# PF3D7_1472200 – histone deacetylase, Plasmodium falciparum

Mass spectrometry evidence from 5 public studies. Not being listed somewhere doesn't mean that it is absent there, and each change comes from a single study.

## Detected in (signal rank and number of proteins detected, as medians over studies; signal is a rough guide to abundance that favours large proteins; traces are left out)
• gametocytes | no. 620 of 3300 (2 studies, 360 to 870)
• cultured cells | no. 870 of 3800 (2 studies, 540 to 1200)
• cultured cells (Plasmodium falciparum with Homo sapiens) | no. 820 of 2500 (1 study)
• asexual blood stage (Plasmodium falciparum with Homo sapiens) | no. 2700 of 5900 (1 study)

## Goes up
• Plasmodium falciparum parasites in cultured human red blood cells, whole cell lysate; GID1 knockout vs wild type: 1.5× (n=5)
• Plasmodium falciparum parasites in cultured human red blood cells, whole cell lysate; GID2 knockout vs wild type: 1.6× (n=5)